Gallus gallus MIF4G domain-containing protein (PAIP1)

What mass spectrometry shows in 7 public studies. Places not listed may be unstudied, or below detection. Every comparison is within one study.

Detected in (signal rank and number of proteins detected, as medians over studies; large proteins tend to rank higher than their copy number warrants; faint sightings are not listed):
* brain: #840 of 6300 (1 study)
* midbrain: #820 of 5800 (1 study)
* chondrogenic micromass culture: #1200 of 5900 (1 study)
* liver: #1400 of 5300 (1 study)
* embryonic fibroblasts: #1500 of 2300 (1 study)
* bursa of Fabricius (Gallus gallus with Reticuloendotheliosis virus): #2300 of 5600 (1 study)
* DT40 cells: #3100 of 6100 (1 study)

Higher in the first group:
* chondrogenic micromass cultures from chicken embryonic limb bud chondroprogenitor cells; day 15 vs day 1 of chondrogenic culture: 1.9-fold (n=3)
* chondrogenic micromass cultures from chicken embryonic limb bud chondroprogenitor cells; day 6 vs day 1 of chondrogenic culture: 1.8-fold (n=3)